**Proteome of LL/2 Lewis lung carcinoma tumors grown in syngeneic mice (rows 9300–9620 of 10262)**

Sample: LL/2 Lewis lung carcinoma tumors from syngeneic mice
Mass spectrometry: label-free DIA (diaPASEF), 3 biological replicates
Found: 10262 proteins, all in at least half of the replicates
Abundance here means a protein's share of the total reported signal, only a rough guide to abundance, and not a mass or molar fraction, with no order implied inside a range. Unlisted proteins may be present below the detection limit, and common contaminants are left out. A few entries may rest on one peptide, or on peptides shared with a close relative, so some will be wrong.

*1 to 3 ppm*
Aatk
Abtb2
Acot11
Acot6
Adamtsl1
Adgrg3
Adipor2
Ahsp
Ajuba
Alms1
Anapc13
Ang
Angptl4
Ankrd11
Ankrd9
Apba1
Apc
Arhgap26
Arhgap32
Arhgap42
Arl4a
Asb13
Asnsd1
Atg10
Atg14
Atg16l2
Avil
B3galt4
Baiap2l1
Bcl2l14
Bcor
Bhlhe40
Bicral
C1qtnf5
Caap1
Capn6
Card10
Carmil1
Carmil2
Cby1
Ccdc174
Ccdc80
Ccn4
Cd200r4/Cd200r1l
Cd209d
Cd4
Cd79a
Cd83
Cdc14a
Cdh1
Cdh11
Cdh23
Cdkn1a
Cep135
Cep95
Cers1
Cfap300
Chst1
Cldn6
Clec3b
Cnih1
Cntnap2
Col28a1
Col6a4
Col6a5
Col6a6
Cpm
Cpne7
Creb3l2
Ctsw
Cyb561
Cyp2j6
Cyp2s1
Dcaf12
Deaf1
Dennd2d
Dennd5b
Dgcr6
Dlg3
Dnmbp
Dnmt3b
Dph3
Dtx3
Dusp14
Dynlt3
Ecm2
Egfl7
Enc1
Erbb3
Esrra
Eurl
Eya1
F7
F9
Fam43a
Fancm
Fas
Fbxl12
Fgf21
Fhip1a
Fhip2b
Fhl5
Fnip2
Foxo1
Fpgt
Fstl3
Fv1
Gas2l3
Gask1b
Gfi1b
Ggt7
Gimap8
Gjc1
Glcci1
Gmpr
Gpatch2l
Gria4
Grk3
Gstcd
Gstm4
Gtdc1
H2ac20
Hcn1
Hgfac
Hlx
Hmcn2
Ifi44
Ifitm1
Iftap
Il18bp
Il21r
Ilrun
Inip
Inmt
Insyn2a
Intu
Irf7
Irs2
Kcnh5
Kctd3
Kdelr1
Kdm6a
Klhl24
Kmt2e
Lbh
Lef1
Limk1
Lins1
Llgl2
Loxl1
Lrfn4
Lyz1
Map3k15
Mapk11
Mapkbp1
Masp2
Matk
Mb21d2
Mbp
Mcf2l
Mdm1
Metrnl
Mgat3
Mlx
Mmrn1
Mogat2
Ms4a3
Msantd4
Mtnap1
Mturn
Myh1
Nacad
Nadsyn1
Nat9
Nckap5l
Nectin3
Neil2
Nek1
Neurl3
Nfya
Nlrc4
Notch1
Npat
Nphp3
Npr2
Nrros
Nudt22
Olfml2b
Orm1
Otud5
Oxld1
P01675 Ig kappa chain V-VI region XRPC 44
Padi1
Paip2
Paqr3
Paxx
Pcdh12
Pde5a
Pdlim3
Pdss1
Peli1
Pgbd5
Phc1
Phf20
Phlda3
Pja2
Plekhg5
Plekhh1
Plekhh2
Plpp5
Polh
Poli
Ppp1r3a
Pprc1
Pram1
Prickle2
Proc
Prr3
Prr5
Prss12
Ptgir
Q9CQ90 Uncharacterized protein C9orf85 homolog
Rab11fip2
Radx
Ramp2
Rbl2
Rc3h2
Rest
Rexo1
Rfesd
Rilp
Rilpl2
Rmi1
Rnf166
Rnf168
Rnf41
Rnf6
Ropn1l
Rtn1
Rwdd2b
S100pbp
Scn8a
Setd1b
Setd5
Sfmbt1
Sh2b3
Sh2d1a
Shisa5
Skt
Slamf7
Slc18b1
Slc25a23
Slc2a4
Slco2b1
Slx4
Smim15
Spindoc
Ssh2
Stap2
Stbd1
Stfa2
Stk17b
Stk35
Stoml1
Styx
Swt1
Sync
Szrd1
Talpid3
Tamalin
Tasp1
Tbc1d8
Tctn3
Tdrd5
Tex9
Thbs4
Ticrr
Tll1
Tlr6
Tmc8
Tmem106c
Tmod2
Tnfaip3
Tnfrsf26
Traf3ip3
Trdmt1
Trim37
Trmt13
Trpa1
Ttc9
Tulp4
Ubxn2a
Ulk1
Unc5a
Uqcc6
Usp18
Usp37
Usp54
Vegfd
Wnt5a/Wnt5b
Zap70
Zbed4
Zdhhc14
Zfta
Zgrf1
Zic1/Zic3/Zic5
Zmiz2
Znf182
Znf250
Znf276
Znf394
Znf569
Znf629
Znf664
Znf667
Znf827
Znhit1
Znrf1
Zranb3
Zscan21
Zswim9